Title: Protein content of whole third instar Drosophila melanogaster larvae (tamas control line) (1 to 305 of 5185)

Whole third instar fruit fly larvae from a control line were homogenised. In this line the native tamas gene, encoding mitochondrial DNA polymerase POLγ, was replaced by a wild-type copy at the same locus. The sample therefore mixes body wall muscle, cuticle, fat body, gut, hemolymph and nervous tissue.

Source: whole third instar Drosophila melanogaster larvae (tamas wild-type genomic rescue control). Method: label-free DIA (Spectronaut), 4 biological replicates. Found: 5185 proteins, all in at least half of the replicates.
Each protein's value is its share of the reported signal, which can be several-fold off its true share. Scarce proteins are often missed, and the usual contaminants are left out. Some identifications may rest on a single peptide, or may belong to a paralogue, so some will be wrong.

  Act57B – Actin-57B [P53501]: 46000 ppm
  Lcp4 – Larval cuticle protein 4 [P07189]: 29000 ppm
  Lcp2 – Larval cuticle protein 2 [P07187]: 25000 ppm
  Lcp3 – Larval cuticle protein 3 [P07188]: 20000 ppm
  Lsp1gamma – Larval serum protein 1 gamma chain [P11997]: 18000 ppm
  Lcp65Ab1/Lcp65Ab2 – Larval cuticle protein 65Ab1 [C0HL62]: 18000 ppm
  Lsp1beta – Larval serum protein 1 beta chain [P11996]: 16000 ppm
  Adh – Alcohol dehydrogenase [P00334]: 15000 ppm
  Gapdh1 – Glyceraldehyde-3-phosphate dehydrogenase 1 [P07486]: 15000 ppm
  Lsp1alpha – Larval serum protein 1 alpha chain [P11995]: 14000 ppm
  eEF1alpha1 – Elongation factor 1-alpha 1 [P08736]: 12000 ppm
  Mhc – Myosin heavy chain, muscle [P05661]: 11000 ppm
  Argk1 – Arginine kinase 1 [P48610]: 11000 ppm
  Ald1 – Fructose-bisphosphate aldolase [P07764]: 9700 ppm
  ATPsynbeta – ATP synthase subunit beta, mitochondrial [Q05825]: 8700 ppm
  Gapdh2 – Glyceraldehyde-3-phosphate dehydrogenase 2 [P07487]: 8100 ppm
  Mp20 – Muscle-specific protein 20 [P14318]: 8000 ppm
  Mlc1 – Myosin light chain alkali [P06742]: 7800 ppm
  blw – ATP synthase subunit alpha, mitochondrial [P35381]: 7100 ppm
  Nplp2 – Neuropeptide-like 2 [Q9VU58]: 6500 ppm
  Tm1 – RE08101p [Q8IGY1]: 5400 ppm
  Eno – Enolase [P15007]: 5200 ppm
  Tm2 – Tropomyosin-2 [P09491]: 4700 ppm
  sesB – ADP,ATP carrier protein [Q26365]: 4600 ppm
  Mlc2 – Myosin regulatory light chain 2 [P18432]: 4300 ppm
  Cpr47Eg – Cuticular protein 47Eg [Q7JZV0]: 4300 ppm
  alphaTub85E – Tubulin alpha-2 chain [P06604]: 4200 ppm
  Dmel\CG9360 – RH17287p [Q9VYU9]: 4200 ppm
  fabp – Fatty acid-binding protein, muscle [Q9VGM2]: 4100 ppm
  betaTub56D – Tubulin beta-1 chain [Q24560]: 4100 ppm
  Mf – MIP06826p [C1C553]: 4000 ppm
  alphaTub84B/alphaTub84D – Tubulin alpha-1 chain [P06603]: 3800 ppm
  apolpp – Apolipophorins [Q9V496]: 3800 ppm
  up – Troponin T, skeletal muscle [P19351]: 3700 ppm
  regucalcin – Regucalcin [Q76NR6]: 3700 ppm
  Hsc70-4 – Heat shock 70 kDa protein cognate 4 [P11147]: 3600 ppm
  Fbp1 – Fat-body protein 1 [Q04691]: 3500 ppm
  Vha68-2 – V-type proton ATPase catalytic subunit A isoform 2 [Q27331]: 3500 ppm
  Fbp2 – Fat body protein 2 [P54398]: 3400 ppm
  Pyk – Pyruvate kinase [O62619]: 3300 ppm
  Pebp1 – LP12095p [Q9VD01]: 3300 ppm
  Lcp9 – Larval cuticle protein 9 [P82384]: 3200 ppm
  SERCA – Calcium-transporting ATPase sarcoplasmic/endoplasmic reticulum type [P22700]: 3000 ppm
  Pdi – Protein disulfide-isomerase [P54399]: 3000 ppm
  Hsp83 – Heat shock protein 83 [P02828]: 3000 ppm
  Pgd – 6-phosphogluconate dehydrogenase, decarboxylating [P41572]: 2700 ppm
  porin – Voltage-dependent anion-selective channel [Q94920]: 2700 ppm
  His2A – Histone H2A [P84051]: 2700 ppm
  CT22515 – RE24635p [Q9VKS1]: 2700 ppm
  Dmel\CG7966 – Methanethiol oxidase [Q9VFZ4]: 2700 ppm
  Actn – Alpha-actinin, sarcomeric [P18091]: 2600 ppm
  tsr – Cofilin/actin-depolymerizing factor homolog [P45594]: 2600 ppm
  Lsp2 – Larval serum protein 2 [Q24388]: 2600 ppm
  Gdh – Glutamate dehydrogenase, mitochondrial [P54385]: 2600 ppm
  FASN1 – Fatty acid synthase [B7Z001]: 2500 ppm
  Cs1 – Probable citrate synthase, mitochondrial [Q9W401]: 2500 ppm
  Cat – Catalase [P17336]: 2500 ppm
  Mlp60A – Muscle LIM protein 1 [P53777]: 2500 ppm
  Pgam1 – Phosphoglycerate mutase [Q9VAN7]: 2500 ppm
  Ldh – L-lactate dehydrogenase [Q95028]: 2400 ppm
  RpS30 – Ribosomal protein S30, isoform A [Q9VDH8]: 2400 ppm
  Hsc70-1 – Heat shock 70 kDa protein cognate 1 [P29843]: 2300 ppm
  eEF2 – Eukaryotic translation elongation factor 2 [P13060]: 2300 ppm
  Tpi – Triosephosphate isomerase [P29613]: 2300 ppm
  wupA – Troponin I [P36188]: 2200 ppm
  Lcp65Ag1/Lcp65Ag2 – Larval cuticle protein 65Ag1 [C0HL64]: 2200 ppm
  PPO2 – Phenoloxidase 2 [Q9V521]: 2200 ppm
  Vha55 – V-type proton ATPase subunit B [P31409]: 2200 ppm
  betaTub85D – Tubulin beta-2 chain [P61857]: 2200 ppm
  Obp99c – GEO07291p1 [Q9VAI9]: 2200 ppm
  RpL13 – Large ribosomal subunit protein eL13 [P41126]: 2200 ppm
  Prm – Paramyosin, long form [P35415]: 2200 ppm
  RpL14 – Large ribosomal subunit protein eL14 [P55841]: 2200 ppm
  GstD1 – Glutathione S-transferase D1 [P20432]: 2100 ppm
  Plekhm1 – Pleckstrin homology and RUN domain containing M1 [Q9W293]: 2100 ppm
  RpLP1 – Large ribosomal subunit protein P1 [P08570]: 2100 ppm
  Aldh – aldehyde dehydrogenase (NAD(+)) [Q9VLC5]: 2000 ppm
  ERp60 – Protein disulfide-isomerase [Q3YMU0]: 1900 ppm
  Glyp – Glycogen phosphorylase [Q9XTL9]: 1900 ppm
  Act88F – Actin, indirect flight muscle [P83967]: 1900 ppm
  Idh – Isocitrate dehydrogenase [NADP] [B7Z0E0]: 1900 ppm
  UQCR-C1 – Mitochondrial-processing peptidase subunit beta [Q9VFF0]: 1800 ppm
  scu – 3-hydroxyacyl-CoA dehydrogenase type-2 [O18404]: 1800 ppm
  Obp99b – General odorant-binding protein 99b [Q9VAI6]: 1800 ppm
  Dmel\CG31075 – Uncharacterized protein, isoform A [Q9VB96]: 1800 ppm
  TpnC73F – Troponin C, isoform 3 [P47949]: 1800 ppm
  Gpdh1 – Glycerol-3-phosphate dehydrogenase [NAD(+)], cytoplasmic [P13706]: 1800 ppm
  RpS25 – Small ribosomal subunit protein eS25 [P48588]: 1800 ppm
  Echs1 – Probable enoyl-CoA hydratase, mitochondrial [Q7JR58]: 1700 ppm
  Ar1 – Aldo-keto reductase 1B [M9PF61]: 1700 ppm
  Idgf6 – Imaginal disk growth factor 6 [Q23997]: 1700 ppm
  Mdh1 – Malate dehydrogenase [Q9VKX2]: 1700 ppm
  E3 [Q9VVL7]: 1700 ppm
  Idgf4 – Chitinase-like protein Idgf4 [Q9W303]: 1700 ppm
  Hsc70-3 – Endoplasmic reticulum chaperone BiP [P29844]: 1600 ppm
  RpL7 – Large ribosomal subunit protein uL30 [P32100]: 1600 ppm
  RpL4 – Large ribosomal subunit protein uL4 [P09180]: 1600 ppm
  RpL12 – Large ribosomal subunit protein uL11 [Q9W1B9]: 1600 ppm
  CG7738 – GEO08372p1 [A1Z8H0]: 1600 ppm
  COX5B – Cytochrome c oxidase subunit 5B, isoform A [Q9VMB9]: 1600 ppm
  Mpcp2 – Phosphate carrier protein, mitochondrial [Q0E8E8]: 1600 ppm
  Cpr47Ec – Cuticular protein 47Ec [A1Z8H4]: 1600 ppm
  RpS9 – Small ribosomal subunit protein uS4 [P55935]: 1600 ppm
  RpLP0 – Large ribosomal subunit protein uL10 [P19889]: 1600 ppm
  Tppl – Trehalose 6-phosphate phosphatase [Q9VM18]: 1500 ppm
  Cpr65Ax1 – Cuticular protein 65Ax1 [Q9I7C6]: 1500 ppm
  Dmel\CG32603 – RE22786p [Q8IR57]: 1500 ppm
  ATPsynCF6 – ATP synthase-coupling factor 6, mitochondrial [Q24407]: 1500 ppm
  Calr – Calreticulin [P29413]: 1500 ppm
  fon – Fondue, isoform B [Q9VIX7]: 1500 ppm
  l(2)efl – Protein lethal(2)essential for life [P82147]: 1500 ppm
  RpL8 – Large ribosomal subunit protein uL2 [Q9V3G1]: 1500 ppm
  RpL22 – Large ribosomal subunit protein eL22 [P50887]: 1500 ppm
  RpS15Aa – Small ribosomal subunit protein uS8A [P48149]: 1400 ppm
  eEF1gamma – Elongation factor 1-gamma [Q9NJH0]: 1400 ppm
  betaTub97EF – Tubulin beta chain [Q8MST5]: 1400 ppm
  RpS28b – Small ribosomal subunit protein eS28 [Q9W334]: 1400 ppm
  mAcon1 – Aconitate hydratase, mitochondrial [Q9VIE8]: 1400 ppm
  PPO1 – tyrosinase [Q7K2W6]: 1400 ppm
  RpS3A – Small ribosomal subunit protein eS1 [P55830]: 1400 ppm
  Obp56d – General odorant-binding protein 56d [Q8SY61]: 1400 ppm
  Mdh2 – Malate dehydrogenase, mitochondrial [Q9VEB1]: 1400 ppm
  Prx2 – Peroxiredoxin 2 [Q9V3P0]: 1400 ppm
  Cpr78E – Cuticular protein 78E [Q9VP00]: 1400 ppm
  Vha26 – V-type proton ATPase subunit E [P54611]: 1400 ppm
  CG17896 – Probable methylmalonate-semialdehyde/malonate-semialdehyde dehydrogenase [acylating], mitochondrial [Q7KW39]: 1400 ppm
  Dmel\CG32241 – Uncharacterized protein [Q8IRB3]: 1400 ppm
  fiz – Fezzik, isoform A [Q9VY04]: 1400 ppm
  Acbp5 – Acyl-CoA binding protein 5 [Q9VSP9]: 1400 ppm
  Rack1 – Small ribosomal subunit protein RACK1 [O18640]: 1300 ppm
  Tkt – transketolase [Q9VHN7]: 1300 ppm
  ATPsynD – ATP synthase subunit d, mitochondrial [Q24251]: 1300 ppm
  awd – Nucleoside diphosphate kinase [P08879]: 1300 ppm
  Cyt-b5 – Cytochrome b5 [Q9V4N3]: 1300 ppm
  UQCR-C2 – AT02348p [Q9VV75]: 1300 ppm
  Got1 – Aspartate aminotransferase, cytoplasmic [Q7K221]: 1300 ppm
  14-3-3zeta – 14-3-3 protein zeta [P29310]: 1300 ppm
  Act42A – Actin-42A [P02572]: 1200 ppm
  Tudor-SN – Staphylococcal nuclease domain-containing protein 1 [Q9W0S7]: 1200 ppm
  Hsp60A – Heat shock protein 60A [O02649]: 1200 ppm
  Dmel\CG5023 – GH21596p [Q9I7J0]: 1200 ppm
  Ran – GTP-binding nuclear protein Ran [Q9VZ23]: 1200 ppm
  RpS3 – Small ribosomal subunit protein uS3 [Q06559]: 1200 ppm
  Gel – Gelsolin [Q07171]: 1200 ppm
  RpL39 – Large ribosomal subunit protein eL39 [O16130]: 1200 ppm
  ATPsyngamma – ATP synthase subunit gamma, mitochondrial [O01666]: 1200 ppm
  Zasp52 – PDZ and LIM domain protein Zasp [A1ZA47]: 1100 ppm
  eEF1beta – Probable elongation factor 1-beta [O96827]: 1100 ppm
  RpL7A – Large ribosomal subunit protein eL8 [P46223]: 1100 ppm
  Tsf1 – Transferrin [Q9VWV6]: 1100 ppm
  RpS6 – Small ribosomal subunit protein eS6 [P29327]: 1100 ppm
  Sgs5 – Salivary glue protein Sgs-5 [P07701]: 1100 ppm
  RpS17 – Small ribosomal subunit protein eS17 [P17704]: 1100 ppm
  eEF5 – Eukaryotic translation initiation factor 5A [Q9GU68]: 1100 ppm
  Fkbp12 – Peptidyl-prolyl cis-trans isomerase Fkbp12 [P48375]: 1100 ppm
  Dmel\CG1674 – Uncharacterized protein, isoform M [L0MLJ3]: 1100 ppm
  bt – Bent, isoform C [Q7KQP6]: 1100 ppm
  RpS27A – Ubiquitin-ribosomal protein eS31 fusion protein [P15357]: 1100 ppm
  RpS10b – Small ribosomal subunit protein eS10B [Q9VWG3]: 1100 ppm
  14-3-3epsilon – 14-3-3 protein epsilon [P92177]: 1100 ppm
  Sgs7 – Salivary glue protein Sgs-7 [P02841]: 1100 ppm
  Npc2h – GEO08227p1 [Q9VA41]: 1100 ppm
  Mcad – Medium-chain specific acyl-CoA dehydrogenase, mitochondrial [Q9VSA3]: 1100 ppm
  RpS4 – Small ribosomal subunit protein eS4 [P41042]: 1100 ppm
  Dmel\CG10527 – Farnesoic acid O-methyl transferase domain-containing protein [Q9W2M4]: 1100 ppm
  UK114 – RutC family protein UK114 [Q9V3W0]: 1100 ppm
  BcDNA:RH19933 – Uncharacterized protein, isoform K [M9PC24]: 1100 ppm
  Trx2 – Thioredoxin-2 [Q9V429]: 1100 ppm
  Sord2 – Sorbitol dehydrogenase [O96299]: 1100 ppm
  Pgk – Phosphoglycerate kinase [Q01604]: 1000 ppm
  TpnC47D – Troponin C, isoform 2 [P47948]: 1000 ppm
  Rtnl1 – Reticulon-like protein [E1JHT6]: 1000 ppm
  Idh3a – Probable isocitrate dehydrogenase [NAD] subunit alpha, mitochondrial [Q9VWH4]: 1000 ppm
  TER94 – Transitional endoplasmic reticulum ATPase TER94 [Q7KN62]: 1000 ppm
  Got2 – Aspartate aminotransferase [Q9VQ61]: 1000 ppm
  RpS18 – Small ribosomal subunit protein uS13 [P41094]: 1000 ppm
  His4 – Histone H4 [P84040]: 1000 ppm
  Acbp3 – Acyl-CoA binding protein 3, isoform A [Q9VS22]: 1000 ppm
  Dmel\CG44245 – Uncharacterized protein, isoform A [Q9W2J5]: 990 ppm
  frm – Farmer, isoform H [B7Z0B9]: 990 ppm
  anon-WO0153538.36 – GM14349p [Q9VAC1]: 980 ppm
  lin – Protein lines [Q9V4Z9]: 980 ppm
  VhaSFD – V-type proton ATPase subunit H [Q9V3J1]: 980 ppm
  dHspB8 – LD37169p [Q9VWG1]: 980 ppm
  Cam – Calmodulin [P62152]: 980 ppm
  Tsc1 – LD23779p [Q9VCC9]: 970 ppm
  RpL31 – Large ribosomal subunit protein eL31 [Q9V597]: 970 ppm
  eIF4A – Eukaryotic initiation factor 4A [Q02748]: 960 ppm
  LManVI – Alpha-mannosidase [Q9VLH9]: 960 ppm
  Sod1 – Superoxide dismutase [Cu-Zn] [P61851]: 950 ppm
  Dmel\CG2852 – Peptidyl-prolyl cis-trans isomerase [Q9W227]: 940 ppm
  Df31 – Anon1A4 [O16043]: 940 ppm
  RpL27A – Large ribosomal subunit protein uL15 [P41092]: 940 ppm
  cher – Filamin-A [Q9VEN1]: 930 ppm
  ATPsyndelta – ATP synthase F(1) complex subunit delta, mitochondrial [Q9W2X6]: 930 ppm
  slf – HL04814p [Q8SZK9]: 920 ppm
  Etfb – Electron transfer flavoprotein subunit beta [Q0KHZ6]: 910 ppm
  Hsp60C – 60 kDa heat shock protein homolog 2, mitochondrial [Q9VMN5]: 900 ppm
  beag – Beag [Q9VHH8]: 900 ppm, found in 3 of 4
  ND-MLRQ – GEO09626p1 [Q8SYJ2]: 900 ppm
  lost – LD30155p [Q9VN21]: 890 ppm
  Irp-1A – Cytoplasmic aconitate hydratase [Q9VCV4]: 890 ppm
  Cpr60D – Cuticular protein 60D, isoform A [Q8MLN7]: 890 ppm
  ATPsynF – Putative ATP synthase subunit f, mitochondrial [Q9W141]: 890 ppm
  RpS13 – Small ribosomal subunit protein uS15 [Q03334]: 890 ppm
  Men – Malic enzyme [Q9VG31]: 870 ppm
  COX6B – Cytochrome c oxidase subunit [Q8IQW2]: 860 ppm
  Cyt-c-p – Cytochrome c-2 [P84029]: 850 ppm
  Cpr67Fa1 – Cuticular protein 67Fa1 [Q9VTC6]: 850 ppm
  Vajk2 – RH04334p [Q8SZM2]: 840 ppm
  RpL19 – Large ribosomal subunit protein eL19 [P36241]: 840 ppm
  Dmel\CG7322 – RH57257p [Q9VWP2]: 840 ppm
  RpS8 – Small ribosomal subunit protein eS8 [Q8MLY8]: 840 ppm
  Obp44a – Odorant-binding protein 44a, isoform A [Q7K084]: 840 ppm
  RpL5 – Large ribosomal subunit protein uL18 [Q9W5R8]: 840 ppm
  Gp93 – Heat shock protein 83 [Q9VAY2]: 840 ppm
  Prx3 – Thioredoxin-dependent peroxide reductase, mitochondrial [Q9VEJ0]: 840 ppm
  Dmel\CG2065 – NADP-retinol dehydrogenase [Q7JYX2]: 830 ppm
  RpS2 – Small ribosomal subunit protein uS5 [P31009]: 830 ppm
  Fer2LCH – Ferritin light chain [Q9VA83]: 830 ppm
  Hsc70-5 – Heat shock 70 kDa protein cognate 5 [P29845]: 820 ppm
  Irp-1B – Cytoplasmic aconitate hydratase [Q9VGZ3]: 820 ppm
  RpL38 – Large ribosomal subunit protein eL38 [Q9W5N2]: 800 ppm
  Acly – ATP-citrate synthase [A0A0B4LFH8]: 800 ppm
  Pcb – Pyruvate carboxylase [Q0E9E2]: 790 ppm
  BcDNA:RE02926 – GEO07233p1 [Q9VUJ8]: 790 ppm
  Chd64 – Transgelin [Q9VZI1]: 790 ppm
  Acbp2 – Acyl-CoA-binding protein homolog [P42281]: 790 ppm
  RpS29 – Small ribosomal subunit protein uS14 [Q9VH69]: 790 ppm
  RpL24 – Large ribosomal subunit protein eL24 [Q9VJY6]: 790 ppm
  COX4 – Cytochrome c oxidase subunit 4 [Q9VIQ8]: 780 ppm
  ATPsynO – ATP synthase subunit O, mitochondrial [Q24439]: 780 ppm
  fau – Protein anoxia up-regulated [C0HK95]: 780 ppm
  Ar5 – LD24679p [Q9VHX4]: 780 ppm
  Col4a1 – Collagen alpha-1(IV) chain [P08120]: 770 ppm
  RpS19a – Small ribosomal subunit protein eS19A [P39018]: 770 ppm
  Nha1 – LP02791p [Q7KTL6]: 770 ppm
  Moe – Moesin/ezrin/radixin homolog 1 [P46150]: 760 ppm
  LManII – Alpha-mannosidase [Q8IPB7]: 760 ppm
  COX5A – Cytochrome c oxidase subunit 5A, mitochondrial [Q94514]: 760 ppm
  Gdi – Rab GDP dissociation inhibitor [Q9VLB7]: 760 ppm
  Mtpbeta – acetyl-CoA C-acyltransferase [Q9W1H8]: 750 ppm
  His2B – Histone H2B [P02283]: 750 ppm
  Acaa – HL08109p [Q9VL70]: 750 ppm
  Shmt – Serine hydroxymethyltransferase [B7Z0X1]: 740 ppm
  Gs1 – Glutamine synthetase 1, mitochondrial [P20477]: 740 ppm
  Mtpalpha – Trifunctional enzyme subunit alpha, mitochondrial [Q8IPE8]: 730 ppm
  Had1 – L-gulonate 3-dehydrogenase [Q9VXI1]: 730 ppm
  sta – Small ribosomal subunit protein uS2 [P38979]: 730 ppm
  Tapdelta – Translocon-associated protein subunit delta [Q7KLX3]: 730 ppm
  crq – Protein croquemort [Q27367]: 720 ppm
  Lcp65Ac – Cuticle protein DCP2 [P92181]: 720 ppm
  Dmel\CG12171 – RE01652p [Q9VNF3]: 710 ppm
  Ance – Angiotensin-converting enzyme [Q10714]: 710 ppm
  RpL10Ab – Large ribosomal subunit protein uL1 [Q9VTP4]: 710 ppm
  Gtpx – Glutathione peroxidase [Q8IRD3]: 700 ppm
  l(1)G0320 – Translocon-associated protein subunit alpha [Q9W335]: 700 ppm
  CG45076 – Uncharacterized protein CG45076 [C0HK92]: 690 ppm
  Psa – Puromycin-sensitive aminopeptidase [Q8IRH0]: 690 ppm
  cype – Cyclope, isoform A [Q9VMS1]: 690 ppm
  sun – Protein stunted [Q9VXN2]: 690 ppm
  RpL26 – GEO07453p1 [Q9VVU2]: 680 ppm
  Dmel\CG3609 – Trans-1,2-dihydrobenzene-1,2-diol dehydrogenase [Q9VQB4]: 680 ppm
  GstS1 – Glutathione S-transferase S1 [P41043]: 680 ppm
  Acat1 – Acetyl-CoA acetyltransferase 1, isoform A [Q9W3N9]: 670 ppm
  Dmel\CG11267 – 10 kDa heat shock protein, mitochondrial [Q9VU35]: 670 ppm
  tmn – RE20510p [Q8I0D4]: 660 ppm
  Cyt-c1 – Cytochrome c1, heme protein, mitochondrial [Q9VRL0]: 660 ppm
  Rab11 – Rab11 [O18335]: 640 ppm
  SsRbeta – Translocon-associated protein subunit beta [Q9VUZ0]: 640 ppm
  Hibadh – 3-hydroxyisobutyrate dehydrogenase, mitochondrial [Q9V8M5]: 640 ppm
  larp – La-related protein 1 [Q9VAW5]: 630 ppm
  Dmel\CG5958 – MIP26555p1 [Q9VM12]: 630 ppm
  DppIII – Dipeptidyl peptidase 3 [Q9VHR8]: 630 ppm
  Acbp4 – Acyl-CoA binding protein 4 [Q9VS20]: 630 ppm
  Sar1 – small monomeric GTPase [Q9VD29]: 630 ppm
  GstE12 – Glutathione S transferase E12, isoform A [Q9XYZ9]: 620 ppm
  Dmel\CG6908 – Uncharacterized protein, isoform B [A0A0B4KG94]: 620 ppm
  Cyp6a8 – Cytochrome P450 6a8 [Q27593]: 620 ppm
  Eglp4 – Entomoglyceroporin 4, isoform F [A0A0B4KFZ1]: 610 ppm
  RpL10 – Large ribosomal subunit protein uL16 [O61231]: 610 ppm
  Fbp – Fructose-1,6-bisphosphatase isozyme 2 [Q9VIS3]: 610 ppm
  RpL27 – 60S ribosomal protein L27 [Q9VBN5]: 610 ppm
  Nurf-38 – Inorganic pyrophosphatase [A0A0B4K7G9]: 610 ppm
  cPges – Cytosolic Prostaglandin E synthase [Q9VH95]: 610 ppm
  ATPsynG – ATP synthase subunit g [Q9VKM3]: 600 ppm
  RpS11 – Small ribosomal subunit protein uS17 [Q0E9B6]: 600 ppm
  Ak2 – Adenylate kinase 2 [Q9U915]: 590 ppm
  Zasp66 – Z band alternatively spliced PDZ-motif protein 66, isoform E [Q8IQB4]: 590 ppm
  pAbp – Polyadenylate-binding protein [P21187]: 580 ppm
  chic – Profilin [P25843]: 580 ppm
  Cndp2 – Carnosine dipeptidase 2, isoform A [Q8MT58]: 580 ppm
  Lcp65Ae – Lcp65Ae [P91942]: 580 ppm
  BEST:GH11240 – Bifunctional purine biosynthesis protein ATIC [Q9VC18]: 580 ppm
  Dmel\CG13321 – RE03883p [Q7JZZ3]: 580 ppm
  Cyp28d1 – Probable cytochrome P450 28d1 [Q9VMT5]: 570 ppm
  eEF1delta – Probable elongation factor 1-delta [Q9VL18]: 570 ppm
  Scsalpha1 – Succinate--CoA ligase [ADP/GDP-forming] subunit alpha, mitochondrial [Q94522]: 560 ppm
  RpS7 – Small ribosomal subunit protein eS7 [Q9VA91]: 560 ppm
  Acc – Acetyl-CoA carboxylase, isoform A [A1Z784]: 560 ppm
  Tctp – Translationally-controlled tumor protein homolog [Q9VGS2]: 560 ppm
  Msp300 – Muscle-specific protein 300 kDa, isoform H [M9MRF5]: 560 ppm
  Dmel\CG34305 – GEO11102p1 [A2VEX9]: 550 ppm
  Pfk – ATP-dependent 6-phosphofructokinase [P52034]: 550 ppm
  AnxB9 – Annexin B9 [P22464]: 550 ppm

Larval cuticle proteins (Lcp2, Lcp3, Lcp4) and body wall muscle proteins (Mhc, Mp20, Mlc1, tropomyosins, arginine kinase) rank near the top. So do the hemolymph storage proteins of the Lsp1 family, which reflects how much of a whole larva is epidermis, muscle and hemolymph.